# Mus musculus Kiaa0319l, Dyslexia-associated protein KIAA0319-like protein [Q8K135]

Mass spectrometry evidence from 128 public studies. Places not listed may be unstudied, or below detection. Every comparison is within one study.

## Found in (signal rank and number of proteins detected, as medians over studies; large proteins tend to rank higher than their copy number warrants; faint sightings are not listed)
primary neurons | no. 1400 of 9200 (1 study)
cerebrospinal fluid | no. 700 of 2100 (4 studies, 440 to 1900)
jejunum | no. 1500 of 7600 (2 studies, 700 to 2400)
intestine | no. 1400 of 6000 (4 studies, 890 to 1900)
intestinal villus | no. 660 of 1000 (1 study)
small intestine epithelium | no. 1600 of 4900 (1 study)
hepatoma cells | no. 2200 of 8600 (1 study)
small intestine | no. 1900 of 6000 (2 studies, 1600 to 2200)
colon epithelial cells | no. 2000 of 6800 (3 studies, 1600 to 3200)
dorsal root ganglion | no. 2200 of 7900 (3 studies, 1300 to 4600)
urine | no. 1200 of 2000 (1 study)
cortex | no. 2100 of 6700 (1 study)
forebrain excitatory neurons | no. 1900 of 4700 (1 study)
IMG microglial cells | no. 2600 of 8300 (1 study)
podocytes | no. 2600 of 7400 (1 study)
round spermatids | no. 2700 of 7000 (1 study)
saliva | no. 1700 of 2700 (1 study)
intestinal organoids | no. 2200 of 4600 (3 studies, 1700 to 3000)
colon epithelium (Mus musculus with Citrobacter rodentium) | no. 2600 of 6300 (1 study)
spermatocytes | no. 2800 of 7000 (1 study)
ileum | no. 2700 of 6100 (1 study)
MIN6 cells | no. 3200 of 8300 (1 study)
cortical neurons | no. 3000 of 6900 (3 studies, 2800 to 3600)
hippocampus | no. 3100 of 7100 (6 studies, 2400 to 4900)
pancreatic islets | no. 3300 of 7200 (4 studies, 2600 to 4900)
retina | no. 3400 of 7500 (2 studies, 2800 to 4100)
Th17 cells | no. 3100 of 6000 (1 study)
intestinal epithelial cells | no. 3500 of 7300 (1 study)
cerebral cortex | no. 3300 of 6700 (4 studies, 2700 to 4400)
hippocampal neurons | no. 3500 of 7300 (2 studies, 3500 to 3600)
Hepa 1-6 cells | no. 3900 of 7800 (1 study)
spinal cord neural stem cells | no. 3300 of 5400 (1 study)
astrocytes | no. 3600 of 6200 (1 study)
blood myeloid cells | no. 3600 of 6000 (1 study)
spinal cord stem cell cultures | no. 3300 of 4900 (1 study)
NSC-34 cells | no. 3800 of 6300 (1 study)
cytotoxic T cells | no. 3900 of 6600 (1 study)
mast cells | no. 3900 of 6600 (1 study)
cerebellum | no. 3700 of 5500 (1 study)
brain | no. 4300 of 7600 (10 studies, middle half 3600 to 4800)
CD8+ T cells | no. 4400 of 7700 (2 studies, 4200 to 4600)
prefrontal cortex | no. 3800 of 5700 (2 studies, 3300 to 4300)
kidney | no. 4300 of 7400 (5 studies, 2800 to 4500)
kidney tubules | no. 3900 of 6100 (2 studies, 3400 to 4400)
proximal colon | no. 4000 of 5900 (1 study)
colon | no. 5000 of 9400 (2 studies, 4600 to 5400)
B16-F10 cells | no. 4500 of 7400 (1 study)
distal colon | no. 4100 of 6000 (1 study)
embryo head | no. 4600 of 7400 (1 study)
liver | no. 4300 of 6500 (7 studies, 2700 to 5400)
E0771 cells | no. 4100 of 6000 (1 study)
glomerulus | no. 4200 of 6200 (2 studies, 2800 to 5600)
testis | no. 5000 of 8400 (3 studies, 4000 to 5500)
microglia | no. 4700 of 7400 (3 studies, 3800 to 6500)
CD4+ T cells | no. 4700 of 7400 (2 studies, 4600 to 4800)
hematopoietic progenitor cells | no. 4500 of 6600 (1 study)
bone marrow-derived macrophages | no. 5000 of 7800 (1 study)
spleen | no. 5300 of 8400 (2 studies, 4800 to 5900)
lung | no. 5700 of 9100 (2 studies, 5000 to 6400)
embryonic fibroblasts | no. 5300 of 7700 (3 studies, 5000 to 6100)
forebrain | no. 5200 of 7600 (1 study)
spinal cord macrophages | no. 5600 of 8400 (1 study)
blood progenitor cells | no. 5700 of 8300 (1 study)
kidney glomerulus | no. 5900 of 8800 (1 study)

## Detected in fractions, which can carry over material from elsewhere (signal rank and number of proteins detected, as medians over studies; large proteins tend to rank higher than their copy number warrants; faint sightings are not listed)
intestine, integral membranes | no. 190 of 1900 (1 study)
embryonic stem cells, cell surface | no. 260 of 1000 (1 study)
M1 myeloid leukemia cells, cell surface | no. 290 of 990 (1 study)
intestinal organoids, mitochondria | no. 640 of 2700 (1 study)

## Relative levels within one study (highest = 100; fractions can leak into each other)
brain 100, kidney 69, liver 55
small intestine 100, stomach 22, bone marrow 21, brain 20, down to lung 14
fractions of 4T1 cells: motile vesicles 100, 2800 g pellet 73, small extracellular vesicles 52, large extracellular vesicles 27, down to blebbisomes 17

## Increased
B cells purified from lymph nodes of adult C57BL/6 mice; anti-CD40 (40 h) vs naive: 3.2× (n=3)
B cells purified from lymph nodes of adult C57BL/6 mice; anti-IgM + anti-CD40 + IL-4 (40 h) vs naive: 3× (n=3)
flow-sorted bone marrow neutrophils of adult mice; Candida albicans infection (5 days) vs PBS injection: 2.2× (n=3)
EpCAM+ colonic epithelial cells sorted from distal colon of C57BL/6 mice; CRM12 C. rodentium-attached cells (6 dpi) vs uninfected: 1.3× (n=3)
mini-gut organoids grown from mouse Lgr5+ intestinal stem cells in Matrigel; differentiated enterocyte-like state (Wnt inhibition with IWP-2) vs crypt-like state (Wnt stimulation with CHIR99021): 3.7× (n=3)
mini-gut organoids grown in Matrigel from mouse Lgr5+ intestinal stem cells; differentiated (Wnt inhibition, IWP-2) vs crypt-like (Wnt stimulation, CHIR99021): 3.7× (n=3)
mouse MH22a hepatoma cells; tirapazamine-resistant subline (kept in 5 µM tirapazamine) vs parental line: 1.7× (n=3)
sorted male germ cells from mouse testis; zygotene vs leptotene spermatocytes: 2.3× (n=3)

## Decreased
secreted proteins in concentrated culture supernatant of mouse 9091 pancreatic cancer cells; trametinib plus nintedanib (3 days) vs untreated: 5.2× (n=3)
secreted proteins in concentrated culture supernatant of mouse 9091 pancreatic cancer cells; trametinib plus nintedanib (7 days) vs untreated: 7.8× (n=3)
adipocyte-derived extracellular vesicles from epididymal white adipose tissue of male C57BL/6J mice, isolated by size-exclusion chromatography; obese vs lean mice, SEC-isolated AdEVs: 3.1× (n=4)
primary B cells from mouse lymph nodes; activated vs naive: 1.8× (n=3)
FACS-sorted blood progenitor cells from mice; GATA-2 -77 enhancer mutant vs wild type: 1.6× (n=3)
membrane fraction of bone marrow cells from INR leukemic mice co-cultured with bone marrow endothelial cells; Compound 27 Elovl1 inhibitor (7 days) vs vehicle: 1.7× (n=3)
CD8+ T cells from wild-type mice; CD3/CD28 stimulation for 48 h vs not stimulated, Foxk1 knockout: 1.8× (n=4)

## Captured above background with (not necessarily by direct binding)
BioID streptavidin pull-downs from cultured mouse cortical neurons; TGOLN BioID pull-down vs luciferase BioID control: 3× (n=3)
lysosome immunoprecipitates from liver of adult mice; LysoTag (L+) lysosome IP vs control (L-) IP: 35× (n=3)

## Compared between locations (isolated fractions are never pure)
extracellular vesicles from mouse 4T1 breast cancer cells; MoVes vs small EVs: 2× higher (n=3)
extracellular vesicles from mouse 4T1 breast cancer cells; MoVes vs large EVs: 3× higher (n=3)
Mus musculus; villi vs crypts, both pair-fed: 1.8× higher (n=7)
Mus musculus; kidney vs brain: 1.5× lower (n=2)
Mus musculus; Lgr5-high cells vs Lgr5-low cells: 1.8× lower (n=12)
Mus musculus; liver vs brain: 1.9× lower (n=2)

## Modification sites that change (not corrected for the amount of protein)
S1002+S1008 phosphorylation (Q8K135): cortex of 4-6 week-old mice; TrkC D240A;D242A knock-in vs wild type: 1.7× lower (n=4)
S977 phosphorylation (Q8K135): ULK1/ULK2 double knockout mouse embryonic fibroblasts; HBSS starvation (1 h) vs fed DMEM, in ULK1-re-expressing cells: 1.6× higher (n=5)
S977 phosphorylation (Q8K135): cultured hippocampal neurons from mouse embryos (DIV21); high KCl (56 mM, 5 min) vs low KCl (5.6 mM, 5 min): 1.4× higher (n=4)
T973 phosphorylation (Q8K135): mouse Ba/F3 pro-B cells expressing JAK2 V617F; Ybx1 shRNA knockdown vs non-targeting shRNA: 1.6× lower (n=4)
Y1025 phosphotyrosine (Q8K135): mouse NMuMG mammary epithelial cells stably expressing the indicated construct; Fgfr2 lacking exon 18 vs full-length Fgfr2: 2× lower (n=3)
Y967 phosphotyrosine (Q8K135): mouse NMuMG mammary epithelial cells stably expressing the indicated construct; Fgfr2 lacking exon 18 vs full-length Fgfr2: 2.2× lower (n=3)